**Sus scrofa Ral GTPase activating protein non-catalytic subunit beta (RALGAPB)**

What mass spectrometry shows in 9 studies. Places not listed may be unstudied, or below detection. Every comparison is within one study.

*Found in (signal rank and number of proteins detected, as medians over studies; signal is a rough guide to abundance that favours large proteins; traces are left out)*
- caudate nucleus [no. 1300 of 5100 (1 study)]
- pituitary gland [no. 1500 of 6400 (1 study)]
- pancreatic ductal organoids [no. 2700 of 8300 (1 study)]
- lung [no. 2500 of 6100 (1 study)]
- cerebral cortex [no. 2500 of 4600 (1 study)]
- ileum [no. 2200 of 3300 (1 study)]
- endometrium [no. 3000 of 5100 (1 study)]
- anterior pituitary cells [no. 3800 of 6400 (1 study)]
- left ventricle [no. 3400 of 5000 (1 study)]
- left atrium [no. 3500 of 5200 (1 study)]
- pancreas [no. 4200 of 6900 (1 study)]